**Homo sapiens SPEG – Striated muscle preferentially expressed protein kinase**

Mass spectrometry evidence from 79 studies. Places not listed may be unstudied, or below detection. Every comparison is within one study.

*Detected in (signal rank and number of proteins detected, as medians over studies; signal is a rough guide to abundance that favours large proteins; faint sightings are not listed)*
type 2 skeletal muscle fibers; no. 440 of 1900 (1 study)
right atrium; no. 770 of 5200 (2 studies, 290 to 1200)
skeletal muscle fibers; no. 510 of 2300 (6 studies, 71 to 1000)
type 1 skeletal muscle fibers; no. 490 of 1900 (1 study)
cardiac organoids; no. 1200 of 6600 (1 study)
interventricular septum; no. 1100 of 5400 (1 study)
heart left ventricle; no. 880 of 3100 (5 studies, 260 to 1400)
left atrium; no. 1200 of 5300 (1 study)
skeletal muscle; no. 840 of 2300 (14 studies, middle half 570 to 1100)
left ventricle; no. 1300 of 5000 (5 studies, 1000 to 2500)
adrenal gland; no. 1500 of 6900 (2 studies, 150 to 2800)
heart; no. 1500 of 4200 (3 studies, 1400 to 1500)
soleus muscle; no. 1700 of 4700 (2 studies, 1100 to 2200)
left ventricle myocardium; no. 1500 of 2800 (1 study)
left atrial appendage; no. 1400 of 2200 (1 study)
iPSC-derived cardioids; no. 2000 of 4600 (1 study)
muscle-tendon tissue; no. 1700 of 3000 (1 study)
valve interstitial cells; no. 2700 of 7600 (1 study)
right atrial appendage; no. 2000 of 3900 (1 study)
myocardium; no. 1700 of 2800 (1 study)
prefrontal cortex; no. 3200 of 8500 (1 study)
brain; no. 2900 of 6300 (1 study)
femoral artery; no. 2400 of 3600 (1 study)
colorectal tumor; no. 4400 of 10000 (1 study)
D283 Med cells; no. 4300 of 9600 (1 study)
midbrain organoids; no. 3800 of 6300 (1 study)
SaOS-2 cells; no. 4500 of 7000 (1 study)
ARPE-19 cells; no. 5000 of 8300 (1 study)
thoracic aorta; no. 4600 of 6800 (1 study)
U2OS cells; no. 5000 of 8000 (1 study)
retinal pigment epithelium; no. 4900 of 7100 (1 study)
hippocampal graft (Homo sapiens with Mus musculus); no. 5200 of 7600 (1 study)
iPSC-derived cardiomyocytes; no. 5900 of 8800 (2 studies, 4200 to 7700)

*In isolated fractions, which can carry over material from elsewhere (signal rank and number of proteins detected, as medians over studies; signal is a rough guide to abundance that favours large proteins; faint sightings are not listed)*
skeletal muscle, mitochondria-enriched fraction; no. 320 of 1100 (1 study)
angular gyrus, sarkosyl-insoluble fraction; no. 2000 of 7500 (1 study)

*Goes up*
human embryonic stem cell-derived skeletal muscle myotubes (GENEA016 line) differentiated in culture | follistatin vs untreated | 2x (n=3)
human HMC3 microglial cells | Torin2 (24 h) vs DMSO | 2.8x (n=3)
proliferative early-passage human IMR90 lung fibroblasts | DMAG-17 (3 days) vs untreated | 1.8x (n=3)
proliferative early-passage human IMR90 lung fibroblasts | serum starvation (0.01% FBS, 1 day) vs complete medium | 1.6x (n=3)
human iPSC-derived cardiomyocytes | day 60 vs day 5 of maturation, wild type | 17x (n=3)
primary human myotubes differentiated in culture from skeletal muscle myoblasts in serum-free medium | IGF1 supplementation vs none, day 10 of differentiation | 5.8x (n=4)
primary human myotubes differentiated in culture from skeletal muscle myoblasts in serum-free medium | day 10 vs day 1 of differentiation, with IGF1 | quantified only in +IGF1 day 10 (n=4)
human ReNcell neural stem cells differentiated into neurons | day 18 vs day 0 of neuronal induction, 2D culture | 1.4x (n=2)
human WI-38 fibroblast cells | aging vs control | 3.7x

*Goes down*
adrenal gland tissue from children | adrenocortical tumour vs normal adrenal tissue | 3.6x (n=32)
primary human brain astrocytes cultured from healthy cortical tissue | SARS-CoV-2 infection vs mock | 1.3x (n=3)
primary human brain astrocytes cultured from healthy cortical tissue | HIV-1 and SARS-CoV-2 co-infection vs mock | 1.4x (n=3)
H9 human embryonic stem cells differentiating into induced neurons by NGN2 induction | day 2 vs day 0 of neuronal differentiation | 1.4x (n=2)
H9 human embryonic stem cells differentiating into induced neurons by NGN2 induction | day 4 vs day 0 of neuronal differentiation | 2.3x (n=2)
H9 human embryonic stem cells differentiating into induced neurons by NGN2 induction | day 6 vs day 0 of neuronal differentiation | 2.6x (n=2)
H9 human embryonic stem cells differentiating into induced neurons by NGN2 induction | day 8 vs day 0 of neuronal differentiation | 2.4x (n=2); this study has 2 more such comparisons
early-stage non-small cell lung cancer tumours | large cell carcinoma vs adenocarcinoma | 1.5x (n=22)

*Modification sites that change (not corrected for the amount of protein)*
S1172 phosphorylation (Q15772): human RPE-1 retinal pigment epithelial cells | DYRK1A(WT)-SFB overexpression vs parental | 2.6x higher (n=4)
S1172 phosphorylation (Q15772): human RPE-1 retinal pigment epithelial cells | kinase-dead DYRK1A(K188R)-SFB vs wild-type DYRK1A-SFB overexpression | 3x lower (n=4)
S1988 phosphorylation (Q15772): human ML-1 cells | 10% serum (10 min) vs untreated | 4.1x higher (n=4)
S2004 phosphorylation (Q15772): human cardiac myocytes (HCM) in culture | 10% serum (10 min) vs untreated | 3.9x lower (n=4)
S2015 phosphorylation (Q15772): human cardiac myocytes (HCM) in culture | 10% serum (10 min) vs untreated | 2.1x higher (n=4)
S2109 phosphorylation (Q15772): human RPE-1 retinal pigment epithelial cells | DYRK1A(WT)-SFB overexpression vs parental | 2.9x higher (n=4)
S2109 phosphorylation (Q15772): human RPE-1 retinal pigment epithelial cells | kinase-dead DYRK1A(K188R)-SFB vs wild-type DYRK1A-SFB overexpression | 2.9x lower (n=4)
S2130 phosphorylation (Q15772): human RPE1 epithelial cells | DYRK1B-SFB overexpression (doxycycline, 36 h) vs DYRK1B control line | 1.9x higher (n=2)
S2130 phosphorylation (Q15772): human RPE-1 retinal pigment epithelial cells | DYRK1A(WT)-SFB overexpression vs parental | 2.5x higher (n=4)
S2130 phosphorylation (Q15772): human RPE-1 retinal pigment epithelial cells | kinase-dead DYRK1A(K188R)-SFB vs wild-type DYRK1A-SFB overexpression | 2.8x lower (n=4)
S2166 phosphorylation (Q15772): human cardiac myocytes (HCM) in culture | 10% serum (10 min) vs untreated | 53x higher (n=4)
S2284 phosphorylation (Q15772): left ventricle myocardium of adult humans | advanced heart failure vs non-failing control | 1.6x higher (n=8)
S2323 phosphorylation (Q15772): human cardiac myocytes (HCM) in culture | 10% serum (10 min) vs untreated | 8.5x lower (n=4)
S2393 phosphorylation (Q15772): human 59M ovarian cancer cells | CT45 siRNA vs control siRNA, untreated | 1.6x lower (n=4)
S2393 phosphorylation (Q15772): human pluripotent stem cells differentiating into cerebral organoids | 4 days vs 0 min of differentiation | 1.6x lower (n=4)
S2410 phosphorylation (Q15772): human ML-1 cells | 10% serum (10 min) vs untreated | 2.5x higher (n=4)
S2410 phosphorylation (Q15772): human RPE1 epithelial cells | DYRK1B-SFB overexpression (doxycycline, 36 h) vs DYRK1B control line | 1.9x higher (n=2)
S2458 phosphorylation (Q15772): human ML-1 cells | 10% serum (10 min) vs untreated | 5.3x lower (n=4)
S2941 phosphorylation (Q15772): human cardiac myocytes (HCM) in culture | 10% serum (10 min) vs untreated | 51x lower (n=4)
S313 phosphorylation (Q15772): human cardiac myocytes (HCM) in culture | 10% serum (10 min) vs untreated | 1.7x lower (n=4)
S320 phosphorylation (Q15772): human cardiac myocytes (HCM) in culture | 10% serum (10 min) vs untreated | 4x lower (n=4)
S371 phosphorylation (Q15772): human cardiac myocytes (HCM) in culture | 10% serum (10 min) vs untreated | 8.6x lower (n=4)
S390 phosphorylation (Q15772): human ML-1 cells | 10% serum (10 min) vs untreated | 2.5x lower (n=4)
S390 phosphorylation (Q15772): human OVCAR-8 ovarian cancer cells | brigatinib (2.5 µM, 24 h) vs untreated | 1.5x higher (n=3)
S390 phosphorylation (Q15772): human pluripotent stem cells differentiating into cerebral organoids | 4 days vs 0 min of differentiation | 2.4x lower (n=4)
S390 phosphorylation (Q15772): human pluripotent stem cells differentiating into cerebral organoids | 8 days vs 0 min of differentiation | 2.1x lower (n=4)
S435 phosphorylation (Q15772): human RPE-1 retinal pigment epithelial cells | DYRK1A(WT)-SFB overexpression vs parental | 2.6x higher (n=4)
S435 phosphorylation (Q15772): human RPE-1 retinal pigment epithelial cells | kinase-dead DYRK1A(K188R)-SFB vs wild-type DYRK1A-SFB overexpression | 2x lower (n=4)
S435 phosphorylation (Q15772): human pluripotent stem cells differentiating into cerebral organoids | 4 days vs 0 min of differentiation | 2.7x lower (n=4)
S435 phosphorylation (Q15772): human pluripotent stem cells differentiating into cerebral organoids | 8 days vs 0 min of differentiation | 1.6x lower (n=4)
S453 phosphorylation (Q15772): human cardiac myocytes (HCM) in culture | 10% serum (10 min) vs untreated | 2x higher (n=4)
S476 phosphorylation (Q15772): human RPE-1 retinal pigment epithelial cells | DYRK1A(WT)-SFB overexpression vs parental | 2.4x higher (n=4)
S476 phosphorylation (Q15772): human RPE-1 retinal pigment epithelial cells | kinase-dead DYRK1A(K188R)-SFB vs wild-type DYRK1A-SFB overexpression | 2.7x lower (n=4)
S488 phosphorylation (Q15772): human ML-1 cells | 10% serum (10 min) vs untreated | 1.5x lower (n=4)
S506 phosphorylation (Q15772): human foreskin fibroblast HFF-1 cells | monkeypox virus infection (24 h) vs mock | 1.9x lower (n=5)
S513 phosphorylation (Q15772): human foreskin fibroblast HFF-1 cells | monkeypox virus infection (24 h) vs mock | 3.1x lower (n=5)
S526 phosphorylation (Q15772): human 59M ovarian cancer cells | CT45 siRNA vs control siRNA, carboplatin | 1.9x lower (n=4)
S526 phosphorylation (Q15772): left ventricle myocardium of adult humans | advanced heart failure vs non-failing control | 1.7x higher (n=8)
S526 phosphorylation (Q15772): human MIA PaCa-2 cells | 10% serum (10 min) vs untreated | 17x lower (n=4)
S537 phosphorylation (Q15772): human 59M ovarian cancer cells | CT45 siRNA vs control siRNA, carboplatin | quantified only in siCtrl carboplatin (n=4)
S549 phosphorylation (Q15772): human RPE-1 retinal pigment epithelial cells | DYRK1A(WT)-SFB overexpression vs parental | 2.6x higher (n=4)
S549 phosphorylation (Q15772): human RPE-1 retinal pigment epithelial cells | kinase-dead DYRK1A(K188R)-SFB vs wild-type DYRK1A-SFB overexpression | 3x lower (n=4)
S557 phosphorylation (Q15772): human HaCaT cells | 10% serum (10 min) vs untreated | 2.4x lower (n=4)
S557 phosphorylation (Q15772): left ventricle myocardium of adult humans | advanced heart failure vs non-failing control | 1.9x higher (n=8)
S557 phosphorylation (Q15772): human RPE-1 retinal pigment epithelial cells | DYRK1A(WT)-SFB overexpression vs parental | 1.5x higher (n=4)
S557 phosphorylation (Q15772): human RPE-1 retinal pigment epithelial cells | kinase-dead DYRK1A(K188R)-SFB vs wild-type DYRK1A-SFB overexpression | 1.6x lower (n=4)
S853 phosphorylation (Q15772): human cardiac myocytes (HCM) in culture | 10% serum (10 min) vs untreated | 1.7x lower (n=4)
S853 phosphorylation (Q15772): human ML-1 cells | 10% serum (10 min) vs untreated | 2x lower (n=4)
T2844 phosphorylation (Q15772): left ventricle myocardium of adult humans | advanced heart failure vs non-failing control | 5.5x higher (n=8)
T2844 phosphorylation (Q15772): human RPE-1 retinal pigment epithelial cells | DYRK1A(WT)-SFB overexpression vs parental | 1.3x higher (n=4)
T2844 phosphorylation (Q15772): human RPE-1 retinal pigment epithelial cells | kinase-dead DYRK1A(K188R)-SFB vs wild-type DYRK1A-SFB overexpression | 1.3x lower (n=4)